V5HIV1 (Putative reticulocalbin calumenin dna supercoiling factor), Ixodes ricinus

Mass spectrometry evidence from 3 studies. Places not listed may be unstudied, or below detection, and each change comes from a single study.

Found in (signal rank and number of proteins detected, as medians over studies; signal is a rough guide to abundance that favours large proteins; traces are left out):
  eggs | rank 47 of 210 (1 study)

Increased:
  4 weeks after detachment vs 14 days after detachment [midgut of Ixodes ricinus nymphs]: quantified only in 4 wk after detachment (n=3)
  4 days after detachment vs unfed [midgut of adult female Ixodes ricinus ticks]: quantified only in 4 days after detach (n=3)
  6 days after detachment vs unfed [midgut of adult female Ixodes ricinus ticks]: quantified only in 6 days after detach (n=3)
  11 days after detachment vs unfed [midgut of adult female Ixodes ricinus ticks]: quantified only in 11 days after detach (n=3)